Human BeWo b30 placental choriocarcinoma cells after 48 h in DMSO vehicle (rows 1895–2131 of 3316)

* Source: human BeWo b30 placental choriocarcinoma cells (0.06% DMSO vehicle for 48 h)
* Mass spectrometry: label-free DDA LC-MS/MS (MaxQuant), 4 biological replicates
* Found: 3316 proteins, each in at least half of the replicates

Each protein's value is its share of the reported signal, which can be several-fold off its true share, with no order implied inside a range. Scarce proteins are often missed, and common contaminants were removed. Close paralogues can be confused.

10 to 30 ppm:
gene,protein_name
ADIRF,Adipogenesis regulatory factor
ADNP,Activity-dependent neuroprotector homeobox protein
ANKRD30A,Ankyrin repeat domain-containing protein 30A
ANXA8,Annexin A8
APLP2,Amyloid beta precursor like protein 2
ARF1,ADP-ribosylation factor 1
ARFGAP3,ADP-ribosylation factor GTPase-activating protein 3
ARID3B,AT-rich interactive domain-containing protein 3B
ARPC1B,Actin-related protein 2/3 complex subunit 1B
ARPC5L,Actin-related protein 2/3 complex subunit 5-like protein
ATG5,Autophagy protein 5
ATXN2,Ataxin-2
AVEN,Cell death regulator Aven
BCL10,B-cell lymphoma/leukemia 10
BUD13,BUD13 homolog
C6orf120,UPF0669 protein C6orf120
CAAP1,Caspase activity and apoptosis inhibitor 1
CARS1,"Cysteine--tRNA ligase, cytoplasmic"
CASKIN2,Caskin-2
CBL,E3 ubiquitin-protein ligase CBL
CCDC51,Mitochondrial potassium channel
CCDC85C,Coiled-coil domain-containing protein 85C
CCDC9,Coiled-coil domain-containing protein 9
CDC34,Ubiquitin-conjugating enzyme E2 R1
CDC42SE2,CDC42 small effector protein 2
CDK12,Cyclin-dependent kinase 12
CGGBP1,CGG triplet repeat-binding protein 1
CHTOP,Chromatin target of PRMT1 protein
CLASRP,CLK4-associating serine/arginine rich protein
CNOT2,CCR4-NOT transcription complex subunit 2
COL6A3,Collagen alpha-3(VI) chain
COPB1,Coatomer subunit beta
COPS7A,COP9 signalosome complex subunit 7a
COPS7B,COP9 signalosome complex subunit 7b
COX17,Cytochrome c oxidase copper chaperone
CPPED1,Serine/threonine-protein phosphatase CPPED1
CSTF2T,Cleavage stimulation factor subunit 2 tau variant
CTDSPL2,CTD small phosphatase-like protein 2
CYC1,"Cytochrome c1, heme protein, mitochondrial"
CYCS,
DDX18,ATP-dependent RNA helicase DDX18
DIP2B,Disco-interacting protein 2 homolog B
DNAH2,Dynein axonemal heavy chain 2
DOHH,Deoxyhypusine hydroxylase
DPY30,Protein dpy-30 homolog
DUSP3,Dual specificity protein phosphatase 3
EFTUD2,116 kDa U5 small nuclear ribonucleoprotein component
EIF2A,Eukaryotic translation initiation factor 2A
EIF4EBP2,Eukaryotic translation initiation factor 4E-binding protein 2
EIPR1,EARP and GARP complex-interacting protein 1
ELF1,ETS-related transcription factor Elf-1
EP300,Histone acetyltransferase p300
EPB41L1,Band 4.1-like protein 1
EXO1,Exonuclease 1
FABP7,"Fatty acid-binding protein, brain"
FAM120A,Constitutive coactivator of PPAR-gamma-like protein 1
FBXO30,F-box only protein 30
FKBP8,Peptidyl-prolyl cis-trans isomerase FKBP8
FLYWCH2,FLYWCH family member 2
FNBP1,Formin-binding protein 1
FOXK1,Forkhead box protein K1
FOXO4,Forkhead box protein O4
FXR1,RNA-binding protein FXR1
GAA,Lysosomal alpha-glucosidase
GAB1,GRB2-associated-binding protein 1
GAPVD1,GTPase-activating protein and VPS9 domain-containing protein 1
GAR1,H/ACA ribonucleoprotein complex subunit 1
GLG1,Golgi apparatus protein 1
GLUD1,"Glutamate dehydrogenase 1, mitochondrial"
GNL3,Guanine nucleotide-binding protein-like 3
GOPC,Golgi-associated PDZ and coiled-coil motif-containing protein
GPHN,Gephyrin
GSTT2B,Glutathione S-transferase theta-2B
HAUS1,HAUS augmin-like complex subunit 1
HBS1L,HBS1-like protein
HDAC2,Histone deacetylase 2
HDHD3,Haloacid dehalogenase-like hydrolase domain-containing protein 3
HLA-B,"HLA class I histocompatibility antigen, B alpha chain"
HP1BP3,Heterochromatin protein 1-binding protein 3
HPCAL1,Hippocalcin-like protein 1
HSPA14,Heat shock 70 kDa protein 14
IARS2,"Isoleucine--tRNA ligase, mitochondrial"
ILKAP,Integrin-linked kinase-associated serine/threonine phosphatase 2C
IPO7,Importin-7
IRF2BP1,Interferon regulatory factor 2-binding protein 1
ISCU,Iron-sulfur cluster assembly enzyme ISCU
IST1,IST1 homolog
KIF22,Kinesin-like protein KIF22
KNSTRN,Small kinetochore-associated protein
LAMA1,Laminin subunit alpha-1
LAMTOR3,Ragulator complex protein LAMTOR3
LIN28A,Protein lin-28 homolog A
LRWD1,Leucine-rich repeat and WD repeat-containing protein 1
LSR,Lipolysis-stimulated lipoprotein receptor
LZTFL1,Leucine zipper transcription factor-like protein 1
MACROD1,ADP-ribose glycohydrolase MACROD1
MAP2K2,Dual specificity mitogen-activated protein kinase kinase 2
MAP7D1,MAP7 domain-containing protein 1
MAPK14,Mitogen-activated protein kinase 14
MAVS,Mitochondrial antiviral-signaling protein
MBNL3,Muscleblind-like protein 3
MCM2,DNA replication licensing factor MCM2
MCM7,DNA replication licensing factor MCM7
MCMBP,Mini-chromosome maintenance complex-binding protein
MEA1,Male-enhanced antigen 1
MED1,Mediator of RNA polymerase II transcription subunit 1
MED21,Mediator of RNA polymerase II transcription subunit 21
METTL3,N(6)-adenosine-methyltransferase catalytic subunit METTL3
MIS18A,Protein Mis18-alpha
MPHOSPH8,M-phase phosphoprotein 8
MPRIP,Myosin phosphatase Rho-interacting protein
MRPL23,Large ribosomal subunit protein uL23m
MRPS26,Small ribosomal subunit protein mS26
MXRA7,Matrix-remodeling-associated protein 7
MYO18B,Unconventional myosin-XVIIIb
NBEA,Neurobeachin
NCBP2,Nuclear cap-binding protein subunit 2
NCOA6,Nuclear receptor coactivator 6
NCOR2,Nuclear receptor corepressor 2
NDUFB7,NADH dehydrogenase [ubiquinone] 1 beta subcomplex subunit 7
NDUFS8,"NADH dehydrogenase [ubiquinone] iron-sulfur protein 8, mitochondrial"
NEK9,Serine/threonine-protein kinase Nek9
NELFCD,Negative elongation factor C/D
NID1,Nidogen-1
NIF3L1,NIF3-like protein 1
NOL8,Nucleolar protein 8
NOP58,Nucleolar protein 58
NR2C1,Nuclear receptor subfamily 2 group C member 1
NT5C,"5'(3')-deoxyribonucleotidase, cytosolic type"
NUDT15,Nucleotide triphosphate diphosphatase NUDT15
NUMB,Protein numb homolog
NUP93,Nuclear pore complex protein Nup93
NXPE2,NXPE family member 2
OGFOD1,Prolyl 3-hydroxylase OGFOD1
OTUD6B,Deubiquitinase OTUD6B
PARD6B,Partitioning defective 6 homolog beta
PDCD10,Programmed cell death protein 10
PDRG1,p53 and DNA damage-regulated protein 1
PDS5A,Sister chromatid cohesion protein PDS5 homolog A
PHF3,PHD finger protein 3
PHIP,PH-interacting protein
PITRM1,"Presequence protease, mitochondrial"
PKIB,cAMP-dependent protein kinase inhibitor beta
PMPCB,Mitochondrial-processing peptidase subunit beta
PMVK,Phosphomevalonate kinase
POLE3,DNA polymerase epsilon subunit 3
POLR2D,DNA-directed RNA polymerase II subunit RPB4
POLR2I,DNA-directed RNA polymerase II subunit RPB9
POLR2J3,DNA-directed RNA polymerase II subunit RPB11-b2
POM121C,Nuclear envelope pore membrane protein POM 121C
POMP,Proteasome maturation protein
PPFIA1,Liprin-alpha-1
PPP4R3A,Serine/threonine-protein phosphatase 4 regulatory subunit 3A
PRPF19,Pre-mRNA-processing factor 19
PSMD8,26S proteasome non-ATPase regulatory subunit 8
PTGR2,Prostaglandin reductase 2
PTK2,Focal adhesion kinase 1
PURA,Transcriptional activator protein Pur-alpha
RAB5C,Ras-related protein Rab-5C
RAB9A,Ras-related protein Rab-9A
RABGAP1,Rab GTPase-activating protein 1
RAD23A,UV excision repair protein RAD23 homolog A
RANBP3,Ran-binding protein 3
RAP2C,Ras-related protein Rap-2c
RBBP8NL,RBBP8 N-terminal-like protein
REXO4,RNA exonuclease 4
RHOC,Rho-related GTP-binding protein RhoC
RING1,E3 ubiquitin-protein ligase RING1
RMDN3,Regulator of microtubule dynamics protein 3
RPL22L1,Ribosomal protein eL22-like
RPL23,Large ribosomal subunit protein uL14
RPL38,Large ribosomal subunit protein eL38
RPL8,Large ribosomal subunit protein uL2
RPRD1A,Regulation of nuclear pre-mRNA domain-containing protein 1A
RPS23,Small ribosomal subunit protein uS12
RRP1B,Ribosomal RNA processing protein 1 homolog B
SCFD1,Sec1 family domain-containing protein 1
SCG2,Secretogranin-2
SEC22B,Vesicle-trafficking protein SEC22b
SERF2,Small EDRK-rich factor 2
SF3B3,Splicing factor 3B subunit 3
SIN3A,Paired amphipathic helix protein Sin3a
SKIC2,Superkiller complex protein 2
SLC35A4,SLC35A4 upstream open reading frame protein
SLC4A2,Anion exchange protein 2
SLC7A5,Large neutral amino acids transporter small subunit 1
SMARCA2,SWI/SNF-related matrix-associated actin-dependent regulator of chromatin subfamily A member 2
SMARCAD1,SWI/SNF-related matrix-associated actin-dependent regulator of chromatin subfamily A containing DEAD/H box 1
SNRNP27,U4/U6.U5 small nuclear ribonucleoprotein 27 kDa protein
SNRPN,Small nuclear ribonucleoprotein-associated protein N
SPDL1,Protein Spindly
SPIN1,Spindlin-1
SPR,Sepiapterin reductase
SRFBP1,Serum response factor-binding protein 1
SSNA1,Microtubule nucleation factor SSNA1
STUB1,E3 ubiquitin-protein ligase CHIP
STX16,Syntaxin-16
STX3,Syntaxin-3
SUPT6H,Transcription elongation factor SPT6
SURF6,Surfeit locus protein 6
SZRD1,SUZ RNA-binding domain-containing
TAX1BP3,Tax1-binding protein 3
TBC1D13,TBC1 domain family member 13
TBCB,Tubulin-folding cofactor B
TFAP2C,Transcription factor AP-2 gamma
TFCP2,Alpha-globin transcription factor CP2
THOC2,THO complex subunit 2
THOC7,THO complex subunit 7
TIMM8B,Mitochondrial import inner membrane translocase subunit Tim8 B
TIPIN,TIMELESS-interacting protein
TIPRL,TIP41-like protein
TNFAIP8,Tumor necrosis factor alpha-induced protein 8
TPBG,Trophoblast glycoprotein
TPM2,Tropomyosin beta chain
TPMT,Thiopurine S-methyltransferase
TPP1,Tripeptidyl-peptidase 1
TRAFD1,TRAF-type zinc finger domain-containing protein 1
TTLL12,Tubulin--tyrosine ligase-like protein 12
TXNRD1,"Thioredoxin reductase 1, cytoplasmic"
TYMS,Thymidylate synthase
UFD1,Ubiquitin recognition factor in ER-associated degradation protein 1
UIMC1,BRCA1-A complex subunit RAP80
UPF1,Regulator of nonsense transcripts 1
UQCRQ,Cytochrome b-c1 complex subunit 8
URM1,Ubiquitin-related modifier 1
USF1,Upstream stimulatory factor 1
USP36,Ubiquitin carboxyl-terminal hydrolase 36
VPS29,Vacuolar protein sorting-associated protein 29
WDR74,WD repeat-containing protein 74
WIPF2,WAS/WASL-interacting protein family member 2
YTHDF1,YTH domain-containing family protein 1
ZBTB7B,Zinc finger and BTB domain-containing protein 7B
ZBTB8OS,Protein archease
ZC3H13,Zinc finger CCCH domain-containing protein 13
ZNF217,Zinc finger protein 217
ZNF385A,Zinc finger protein 385A
ZNF512B,Zinc finger protein 512B